## Bacillus subtilis Uncharacterized HTH-type transcriptional regulator YpoP (ypoP) [P54182]

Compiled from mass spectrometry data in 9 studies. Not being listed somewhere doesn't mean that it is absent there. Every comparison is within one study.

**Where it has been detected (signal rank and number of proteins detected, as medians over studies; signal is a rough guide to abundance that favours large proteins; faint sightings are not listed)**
• spores and germinating cells; rank 790 of 1500 (1 study)
• cultured cells; rank 880 of 1700 (5 studies, 680 to 1000)
• pellicle biofilm; rank 1200 of 2500 (1 study)
• spores; rank 910 of 1300 (1 study)

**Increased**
• subtilin-induced IsaA production (2 h) vs non-induced, in crude membrane fraction of Bacillus subtilis 168 carrying pRAG3::isaA grown in LB medium: quantified only in IsaA induced (n=3)
• ymcA deletion vs wild type, before heat shock, in Bacillus subtilis cultures grown in LB medium at 37 °C: 2.3x (n=3)